Bronchoalveolar lavage fluid proteome of PBS-instilled mice with platelet-specific Thbs1 deletion [1-309 of 2789]

Bronchoalveolar lavage fluid was taken from Thbs1-floxed mice carrying PF4-Cre, which deletes thrombospondin-1 in megakaryocytes and therefore in platelets. These animals received intratracheal PBS as an uninjured baseline. Platelets are a major store of thrombospondin-1, a matricellular protein that takes part in matrix remodelling after lung injury.

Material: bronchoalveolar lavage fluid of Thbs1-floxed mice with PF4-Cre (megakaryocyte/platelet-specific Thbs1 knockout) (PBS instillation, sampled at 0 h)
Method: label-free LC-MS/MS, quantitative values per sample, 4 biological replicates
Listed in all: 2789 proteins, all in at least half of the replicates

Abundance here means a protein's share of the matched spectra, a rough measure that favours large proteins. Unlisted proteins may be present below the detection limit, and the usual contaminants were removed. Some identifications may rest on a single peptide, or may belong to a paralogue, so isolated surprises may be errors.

symbol	accession	protein_name	amount (%)	found_in
Alb	P07724	Albumin	8	4/4
Tf	Q921I1	Serotransferrin	1.8	4/4
Serpina1c	Q00896	Alpha-1-antitrypsin 1-3	1.6	4/4
Aldh1a1	P24549	Aldehyde dehydrogenase 1A1	1.5	4/4
Serpina1a	P07758	Alpha-1-antitrypsin 1-1	1.3	3/4
Serpina1d	Q00897	Alpha-1-antitrypsin 1-4	1.3	4/4
Selenbp1	P17563	Methanethiol oxidase	1.2	4/4
Serpina1b	P22599	Alpha-1-antitrypsin 1-2	1.1	4/4
Aldh1a7	O35945	Aldehyde dehydrogenase, cytosolic 1	0.94	4/4
C3	P01027	Complement C3	0.92	4/4
Cbr2	P08074	Carbonyl reductase [NADPH] 2	0.89	4/4
Serpina1e	Q00898	Alpha-1-antitrypsin 1-5	0.78	4/4
C5	P06684	Complement C5	0.75	4/4
Actg1	P63260	Actin, cytoplasmic 2	0.64	4/4
Hp	Q61646	Haptoglobin	0.59	4/4
Serpina3k	P07759	Serine protease inhibitor A3K	0.59	4/4
Prdx6	O08709	Peroxiredoxin-6	0.51	4/4
Hbb-b1	P02088	Hemoglobin subunit beta-1	0.48	4/4
Myh9	Q8VDD5	Myosin-9	0.47	4/4
Serpina3m	Q03734	Serine protease inhibitor A3M	0.45	4/4
Gstm1	P10649	Glutathione S-transferase Mu 1	0.45	4/4
Hpx	Q91X72	Hemopexin	0.45	4/4
Gsto1	O09131	Glutathione S-transferase omega-1	0.44	4/4
Sftpa1	P35242	Pulmonary surfactant-associated protein A	0.44	4/4
Actc1	P68033	Actin, alpha cardiac muscle 1	0.44	4/4
Cyp2f2	P33267	Cytochrome P450 2F2	0.43	4/4
Tubb4b	P68372	Tubulin beta-4B chain	0.42	4/4
Chi3l1	Q61362	Chitinase-3-like protein 1	0.41	4/4
Gsn	P13020	Gelsolin	0.41	4/4
Gc	P21614	Vitamin D-binding protein	0.38	4/4
Plg	P20918	Plasminogen	0.37	4/4
Tubb4a	Q9D6F9	Tubulin beta-4A chain	0.37	4/4
Hba	P01942	Hemoglobin subunit alpha	0.37	4/4
Tubb5	P99024	Tubulin beta-5 chain	0.37	4/4
Cp	Q61147	Ceruloplasmin	0.36	4/4
Gapdh	P16858	Glyceraldehyde-3-phosphate dehydrogenase	0.35	4/4
Kng1	O08677	Kininogen-1	0.35	4/4
Sod1	P08228	Superoxide dismutase [Cu-Zn]	0.34	4/4
Hsp90ab1	P11499	Heat shock protein HSP 90-beta	0.34	4/4
Lyz2	P08905	Lysozyme C-2	0.33	4/4
Anxa5	P48036	Annexin A5	0.3	4/4
Fasn	P19096	Fatty acid synthase	0.3	4/4
Hsp90aa1	P07901	Heat shock protein HSP 90-alpha	0.29	4/4
Prdx1	P35700	Peroxiredoxin-1	0.29	4/4
Tubb2a	Q7TMM9	Tubulin beta-2A chain	0.29	3/4
Aldh2	P47738	Aldehyde dehydrogenase, mitochondrial	0.29	4/4
Anxa1	P10107	Annexin A1	0.28	4/4
Anxa6	P14824	Annexin A6	0.27	4/4
Ahsg	P29699	Alpha-2-HS-glycoprotein	0.27	4/4
Eef2	P58252	Elongation factor 2	0.27	4/4
Chil3	O35744	Chitinase-like protein 3	0.26	4/4
Anxa2	P07356	Annexin A2	0.26	4/4
Hspa8	P63017	Heat shock cognate 71 kDa protein	0.25	4/4
Pkm	P52480	Pyruvate kinase PKM	0.25	4/4
Ppia	P17742	Peptidyl-prolyl cis-trans isomerase A	0.25	4/4
Myh14	Q6URW6	Myosin-14	0.25	4/4
Ces1c	P23953	Carboxylesterase 1C	0.24	4/4
Ces1d	Q8VCT4	Carboxylesterase 1D	0.24	4/4
Ldhb	P16125	L-lactate dehydrogenase B chain	0.24	4/4
Idh1	O88844	Isocitrate dehydrogenase [NADP] cytoplasmic	0.24	4/4
Dync1h1	Q9JHU4	Cytoplasmic dynein 1 heavy chain 1	0.23	4/4
Vim	P20152	Vimentin	0.23	4/4
Eef1a1	P10126	Elongation factor 1-alpha 1	0.22	4/4
Serpina3n	Q91WP6	Serine protease inhibitor A3N	0.22	4/4
Fn1	P11276	Fibronectin	0.22	4/4
Ywhaz	P63101	14-3-3 protein zeta/delta	0.22	4/4
Lcp1	Q61233	Plastin-2	0.21	4/4
Ltf	P08071	Lactotransferrin	0.21	4/4
Flna	Q8BTM8	Filamin-A	0.21	4/4
Gstm2	P15626	Glutathione S-transferase Mu 2	0.21	4/4
Pgk1	P09411	Phosphoglycerate kinase 1	0.2	4/4
Iqgap1	Q9JKF1	Ras GTPase-activating-like protein IQGAP1	0.2	4/4
Krt8	P11679	Keratin, type II cytoskeletal 8	0.2	4/4
Bpifb1	Q61114	BPI fold-containing family B member 1	0.2	4/4
Tln1	P26039	Talin-1	0.2	4/4
Tgm2	P21981	Protein-glutamine gamma-glutamyltransferase 2	0.2	4/4
Msn	P26041	Moesin	0.2	4/4
Cfh	P06909	Complement factor H	0.19	4/4
Tkt	P40142	Transketolase	0.19	4/4
Serpina3c	P29621	Serine protease inhibitor A3C	0.19	4/4
Pzp	Q61838	Pregnancy zone protein	0.19	4/4
Pgd	Q9DCD0	6-phosphogluconate dehydrogenase, decarboxylating	0.18	4/4
F2	P19221	Prothrombin	0.18	4/4
Mug1	P28665	Murinoglobulin-1	0.18	4/4
Vcl	Q64727	Vinculin	0.18	4/4
Eno1	P17182	Alpha-enolase	0.18	4/4
Gdi2	Q61598	Rab GDP dissociation inhibitor beta	0.18	4/4
Ldha	P06151	L-lactate dehydrogenase A chain	0.18	4/4
Tuba1b	P05213	Tubulin alpha-1B chain	0.17	4/4
Plec	Q9QXS1	Plectin	0.17	4/4
Gstp1	P19157	Glutathione S-transferase P 1	0.17	4/4
Ywhae	P62259	14-3-3 protein epsilon	0.17	4/4
Igkc	P01837	Immunoglobulin kappa constant	0.17	4/4
Vcp	Q01853	Transitional endoplasmic reticulum ATPase	0.17	4/4
P01864	P01864	Ig gamma-2A chain C region secreted form	0.17	4/4
Ttr	P07309	Transthyretin	0.16	4/4
Anxa4	P97429	Annexin A4	0.16	4/4
Anxa3	O35639	Annexin A3	0.16	4/4
Hspa5	P20029	Endoplasmic reticulum chaperone BiP	0.16	4/4
Aldh3a1	P47739	Aldehyde dehydrogenase, dimeric NADP-preferring	0.16	4/4
Cltc	Q68FD5	Clathrin heavy chain 1	0.16	4/4
Tuba4a	P68368	Tubulin alpha-4A chain	0.15	4/4
Ywhaq	P68254	14-3-3 protein theta	0.15	4/4
Serpinb6	Q60854	Serpin B6	0.15	4/4
Gsta4	P24472	Glutathione S-transferase A4	0.15	4/4
P4hb	P09103	Protein disulfide-isomerase	0.15	4/4
Serpinc1	P32261	Antithrombin-III	0.15	4/4
sp.ALBU.HUMAN.	sp.ALBU.HUMAN.		0.15	4/4
Por	P37040	NADPH--cytochrome P450 reductase	0.15	4/4
Sftpd	P50404	Pulmonary surfactant-associated protein D	0.15	4/4
Uba1	Q02053	Ubiquitin-like modifier-activating enzyme 1	0.15	4/4
Pls3	Q99K51	Plastin-3	0.15	4/4
Actn1	Q7TPR4	Alpha-actinin-1	0.15	4/4
Pygb	Q8CI94	Glycogen phosphorylase, brain form	0.15	4/4
Pfn1	P62962	Profilin-1	0.14	4/4
Actn4	P57780	Alpha-actinin-4	0.14	4/4
Myh11	O08638	Myosin-11	0.14	3/4
Ywhab	Q9CQV8	14-3-3 protein beta/alpha	0.14	4/4
Arhgdia	Q99PT1	Rho GDP-dissociation inhibitor 1	0.14	4/4
sp.PRDX1.HUMAN.	sp.PRDX1.HUMAN.		0.14	4/4
Ezr	P26040	Ezrin	0.14	4/4
Chil4	Q91Z98	Chitinase-like protein 4	0.14	4/4
Ywhag	P61982	14-3-3 protein gamma	0.14	4/4
Aox3	G3X982	Aldehyde oxidase 3	0.14	4/4
Ighg2b	P01867	Immunoglobulin heavy constant gamma 2B	0.13	4/4
Pnp	P23492	Purine nucleoside phosphorylase	0.13	4/4
Tubb6	Q922F4	Tubulin beta-6 chain	0.13	4/4
Inhca	Q9DBD0	Inhibitor of carbonic anhydrase	0.13	4/4
Dstn	Q9R0P5	Destrin	0.13	4/4
Dpysl2	O08553	Dihydropyrimidinase-related protein 2	0.13	4/4
Pgm1	Q9D0F9	Phosphoglucomutase-1	0.13	4/4
Cfb	P04186	Complement factor B	0.13	4/4
Aldoa	P05064	Fructose-bisphosphate aldolase A	0.12	4/4
Ywhah	P68510	14-3-3 protein eta	0.12	4/4
Wdr1	O88342	WD repeat-containing protein 1	0.12	4/4
Hsp90b1	P08113	Endoplasmin	0.12	4/4
Apoh	Q01339	Beta-2-glycoprotein 1	0.12	4/4
Pdia3	P27773	Protein disulfide-isomerase A3	0.12	4/4
Hspa2	P17156	Heat shock-related 70 kDa protein 2	0.12	4/4
Prep	Q9QUR6	Prolyl endopeptidase	0.12	4/4
Itih4	A6X935	Inter alpha-trypsin inhibitor, heavy chain 4	0.12	4/4
Tpi1	P17751	Triosephosphate isomerase	0.12	4/4
Hspa4	Q61316	Heat shock 70 kDa protein 4	0.11	4/4
Mdh1	P14152	Malate dehydrogenase, cytoplasmic	0.11	4/4
Tagln2	Q9WVA4	Transgelin-2	0.11	4/4
H2bc14	P10854	Histone H2B type 1-M	0.11	4/4
Tppp3	Q9CRB6	Tubulin polymerization-promoting protein family member 3	0.11	4/4
Krt7	Q9DCV7	Keratin, type II cytoskeletal 7	0.11	4/4
Akr1b1	P45376	Aldo-keto reductase family 1 member B1	0.11	4/4
Acly	Q91V92	ATP-citrate synthase	0.11	4/4
Atp5f1b	P56480	ATP synthase F(1) complex catalytic subunit beta, mitochondrial	0.1	4/4
Gsta3	P30115	Glutathione S-transferase A3	0.1	4/4
Capn2	O08529	Calpain-2 catalytic subunit	0.1	4/4
Qsox1	Q8BND5	Sulfhydryl oxidase 1	0.1	4/4
Sfn	O70456	14-3-3 protein sigma	0.1	4/4
Akr1a1	Q9JII6	Aldo-keto reductase family 1 member A1	0.1	4/4
Chia	Q91XA9	Acidic mammalian chitinase	0.1	4/4
Mup2	P11589	Major urinary protein 2	0.1	4/4
Ephx1	Q9D379	Epoxide hydrolase 1	0.1	4/4
Gpi	P06745	Glucose-6-phosphate isomerase	0.099	4/4
Gstm4	Q8R5I6	Glutathione S-transferase Mu 4	0.099	4/4
Gdi1	P50396	Rab GDP dissociation inhibitor alpha	0.098	4/4
C4b	P01029	Complement C4-B	0.098	4/4
Pc	Q05920	Pyruvate carboxylase, mitochondrial	0.096	4/4
Ighg1	P01869	Ig gamma-1 chain C region, membrane-bound form	0.094	4/4
Cndp2	Q9D1A2	Cytosolic non-specific dipeptidase	0.093	4/4
Sptan1	P16546	Spectrin alpha chain, non-erythrocytic 1	0.092	4/4
Inmt	P40936	Indolethylamine N-methyltransferase	0.091	4/4
Rnh1	Q91VI7	Ribonuclease inhibitor	0.09	4/4
Idh2	P54071	Isocitrate dehydrogenase [NADP], mitochondrial	0.09	4/4
Afm	O89020	Afamin	0.09	4/4
Krt18	P05784	Keratin, type I cytoskeletal 18	0.09	4/4
Taldo1	Q93092	Transaldolase	0.09	4/4
Fga	E9PV24	Fibrinogen alpha chain	0.089	4/4
Fkbp4	P30416	Peptidyl-prolyl cis-trans isomerase FKBP4	0.089	4/4
Fgg	Q8VCM7	Fibrinogen gamma chain	0.089	4/4
Pabpc1	P29341	Polyadenylate-binding protein 1	0.088	4/4
Pdcd6ip	Q9WU78	Programmed cell death 6-interacting protein	0.088	4/4
Gclc	P97494	Glutamate--cysteine ligase catalytic subunit	0.087	4/4
Eif4a1	P60843	Eukaryotic initiation factor 4A-I	0.087	4/4
Mthfd1	Q922D8	C-1-tetrahydrofolate synthase, cytoplasmic	0.087	4/4
Rps27a	P62983	Ubiquitin-ribosomal protein eS31 fusion protein	0.087	4/4
H1-3	P43277	Histone H1.3	0.087	4/4
Gstm7	Q80W21	Glutathione S-transferase Mu 7	0.087	3/4
Rps3a	P97351	Small ribosomal subunit protein eS1	0.087	4/4
Cbr1	P48758	Carbonyl reductase [NADPH] 1	0.086	4/4
Fgb	Q8K0E8	Fibrinogen beta chain	0.086	4/4
Serpinf2	Q61247	Alpha-2-antiplasmin	0.085	4/4
Tuba1c	P68373	Tubulin alpha-1C chain	0.085	2/4
Icam1	P13597	Intercellular adhesion molecule 1	0.084	4/4
Nme2	Q01768	Nucleoside diphosphate kinase B	0.084	4/4
Ftl1	P29391	Ferritin light chain 1	0.084	4/4
Cct3	P80318	T-complex protein 1 subunit gamma	0.083	4/4
Mup18	A2BIM8	Major urinary protein 18	0.083	4/4
Cap1	P40124	Adenylyl cyclase-associated protein 1	0.082	4/4
Cct8	P42932	T-complex protein 1 subunit theta	0.082	4/4
Atp5f1a	Q03265	ATP synthase F(1) complex subunit alpha, mitochondrial	0.082	4/4
Pgam1	Q9DBJ1	Phosphoglycerate mutase 1	0.082	4/4
Clu	Q06890	Clusterin	0.081	4/4
Hmgb1	P63158	High mobility group protein B1	0.081	4/4
Calr	P14211	Calreticulin	0.08	4/4
Lap3	Q9CPY7	Cytosol aminopeptidase	0.08	4/4
Cyp4b1	Q64462	Cytochrome P450 4B1	0.08	4/4
Apoa4	P06728	Apolipoprotein A-IV	0.08	4/4
Stip1	Q60864	Stress-induced-phosphoprotein 1	0.079	4/4
Gpx1	P11352	Glutathione peroxidase 1	0.079	4/4
Cat	P24270	Catalase	0.079	4/4
H1-4	P43274	Histone H1.4	0.079	4/4
Cand1	Q6ZQ38	Cullin-associated NEDD8-dissociated protein 1	0.079	4/4
Nme1	P15532	Nucleoside diphosphate kinase A	0.077	4/4
Glod4	Q9CPV4	Glyoxalase domain-containing protein 4	0.077	4/4
Ptgr1	Q91YR9	Prostaglandin reductase 1	0.077	4/4
Rdx	P26043	Radixin	0.076	4/4
Sec14l4	Q8R0F9	SEC14-like protein 4	0.076	4/4
Krt19	P19001	Keratin, type I cytoskeletal 19	0.076	4/4
Enpep	P16406	Glutamyl aminopeptidase	0.076	4/4
Ca3	P16015	Carbonic anhydrase 3	0.076	4/4
Fmo3	P97501	Flavin-containing monooxygenase 3	0.075	4/4
Vdac1	Q60932	Non-selective voltage-gated ion channel VDAC1	0.075	4/4
Prdx2	Q61171	Peroxiredoxin-2	0.074	4/4
Hspa1b	P17879	Heat shock 70 kDa protein 1B	0.074	4/4
Anxa7	Q07076	Annexin A7	0.074	4/4
Anxa11	P97384	Annexin A11	0.073	4/4
Fabp5	Q05816	Fatty acid-binding protein 5	0.073	4/4
Eml2	Q7TNG5	Echinoderm microtubule-associated protein-like 2	0.072	4/4
Rnpep	Q8VCT3	Aminopeptidase B	0.072	4/4
Egfr	Q01279	Epidermal growth factor receptor	0.071	4/4
Lmna	P48678	Prelamin-A/C	0.071	4/4
Adh7	Q64437	All-trans-retinol dehydrogenase [NAD(+)] ADH7	0.071	4/4
Aco1	P28271	Cytoplasmic aconitate hydratase	0.071	4/4
Pcbp1	P60335	Poly(rC)-binding protein 1	0.071	4/4
P01878	P01878	Ig alpha chain C region	0.071	4/4
Tcp1	P11983	T-complex protein 1 subunit alpha	0.07	4/4
Aco2	Q99KI0	Aconitate hydratase, mitochondrial	0.07	4/4
Anpep	P97449	Aminopeptidase N	0.07	4/4
Txn	P10639	Thioredoxin	0.07	4/4
Capn1	O35350	Calpain-1 catalytic subunit	0.07	4/4
Hrg	Q9ESB3	Histidine-rich glycoprotein	0.069	4/4
Lta4h	P24527	Leukotriene A-4 hydrolase	0.068	4/4
Sult1d1	Q3UZZ6	Sulfotransferase 1 family member D1	0.068	4/4
Atic	Q9CWJ9	Bifunctional purine biosynthesis protein ATIC	0.068	4/4
Acsl1	P41216	Long-chain-fatty-acid--CoA ligase 1	0.068	4/4
Myh10	Q61879	Myosin-10	0.068	3/4
Cfi	Q61129	Complement factor I	0.068	4/4
Blvra	Q9CY64	Biliverdin reductase A	0.067	4/4
Hspd1	P63038	60 kDa heat shock protein, mitochondrial	0.067	4/4
Fbln5	Q9WVH9	Fibulin-5	0.067	4/4
C9	P06683	Complement component C9	0.066	4/4
Dcxr	Q91X52	L-xylulose reductase	0.066	4/4
Rps3	P62908	Small ribosomal subunit protein uS3	0.065	4/4
Dsp	E9Q557	Desmoplakin	0.063	4/4
Bpifb9a	Q80XI7	Vomeromodulin	0.063	4/4
Acadl	P51174	Long-chain specific acyl-CoA dehydrogenase, mitochondrial	0.063	4/4
Wars1	P32921	Tryptophan--tRNA ligase, cytoplasmic	0.063	4/4
Nrp1	P97333	Neuropilin-1	0.063	4/4
Efemp1	Q8BPB5	EGF-containing fibulin-like extracellular matrix protein 1	0.063	4/4
Npepps	Q11011	Puromycin-sensitive aminopeptidase	0.063	4/4
Cct5	P80316	T-complex protein 1 subunit epsilon	0.063	4/4
Hspa4l	P48722	Heat shock 70 kDa protein 4L	0.063	4/4
Cyb5r3	Q9DCN2	NADH-cytochrome b5 reductase 3	0.062	4/4
Dars1	Q922B2	Aspartate--tRNA ligase, cytoplasmic	0.062	4/4
Hsph1	Q61699	Heat shock protein 105 kDa	0.062	4/4
Fetub	Q9QXC1	Fetuin-B	0.062	4/4
Vwa5a	Q99KC8	von Willebrand factor A domain-containing protein 5A	0.062	4/4
Bpnt1	Q9Z0S1	3'(2'),5'-bisphosphate nucleotidase 1	0.061	4/4
Mdh2	P08249	Malate dehydrogenase, mitochondrial	0.061	4/4
G6pdx	Q00612	Glucose-6-phosphate 1-dehydrogenase X	0.06	4/4
Cdc42	P60766	Cell division control protein 42 homolog	0.06	4/4
Atp6v1a	P50516	V-type proton ATPase catalytic subunit A	0.06	4/4
Rac1	P63001	Ras-related C3 botulinum toxin substrate 1	0.06	4/4
Rab1a	P62821	Ras-related protein Rab-1A	0.059	4/4
Copa	Q8CIE6	Coatomer subunit alpha	0.059	4/4
Vars1	Q9Z1Q9	Valine--tRNA ligase	0.059	4/4
Kif5b	Q61768	Kinesin-1 heavy chain	0.059	4/4
Ahcy	P50247	Adenosylhomocysteinase	0.059	4/4
Ager	Q62151	Advanced glycosylation end product-specific receptor	0.059	4/4
Lyz1	P17897	Lysozyme C-1	0.058	4/4
Cfl1	P18760	Cofilin-1	0.058	4/4
C8b	Q8BH35	Complement component C8 beta chain	0.058	4/4
Cyp2a5	P20852	Cytochrome P450 2A5	0.058	4/4
Hspb1	P14602	Heat shock protein beta-1	0.058	4/4
Cct4	P80315	T-complex protein 1 subunit delta	0.057	4/4
C8a	Q8K182	Complement component C8 alpha chain	0.057	4/4
Cfd	P03953	Complement factor D	0.057	4/4
Fhl1	P97447	Four and a half LIM domains protein 1	0.057	4/4
Ctsb	P10605	Cathepsin B	0.056	4/4
Gsta1	P13745	Glutathione S-transferase A1	0.056	4/4
Ap1b1	O35643	AP-1 complex subunit beta-1	0.056	4/4
Ap2b1	Q9DBG3	AP-2 complex subunit beta	0.056	4/4
Usp5	P56399	Ubiquitin carboxyl-terminal hydrolase 5	0.056	4/4
Alcam	Q61490	CD166 antigen	0.056	4/4
Ehd2	Q8BH64	EH domain-containing protein 2	0.056	4/4
Apoa1	Q00623	Apolipoprotein A-I	0.055	4/4
Gpd1l	Q3ULJ0	Glycerol-3-phosphate dehydrogenase 1-like protein	0.055	4/4
Arpc2	Q9CVB6	Actin-related protein 2/3 complex subunit 2	0.055	4/4
Pigr	O70570	Polymeric immunoglobulin receptor	0.055	4/4
Ctss	O70370	Cathepsin S	0.055	4/4
Ugt1a6	Q64435	UDP-glucuronosyltransferase 1A6	0.055	4/4
Rhoa	Q9QUI0	Transforming protein RhoA	0.055	4/4
Actr3	Q99JY9	Actin-related protein 3	0.055	4/4
H1-5	P43276	Histone H1.5	0.055	4/4
Serpind1	P49182	Heparin cofactor 2	0.054	4/4
Gprc5a	Q8BHL4	Retinoic acid-induced protein 3	0.054	4/4
Jup	Q02257	Junction plakoglobin	0.054	4/4
Clca1	Q9D7Z6	Calcium-activated chloride channel regulator 1	0.054	4/4
H2ac4	C0HKE1	Histone H2A type 1-B	0.054	4/4
Cab39	Q06138	Calcium-binding protein 39	0.054	4/4
Pygl	Q9ET01	Glycogen phosphorylase, liver form	0.054	4/4
Eno3	P21550	Beta-enolase	0.054	4/4

Serum-derived proteins (albumin, transferrin, alpha-1-antitrypsin isoforms, complement C3 and C5) dominate, reflecting plasma proteins that normally reach the alveolar lining fluid. Airway epithelial enzymes such as Aldh1a1, Cbr2 and Cyp2f2, together with surfactant protein A, mark the lung origin of the sample.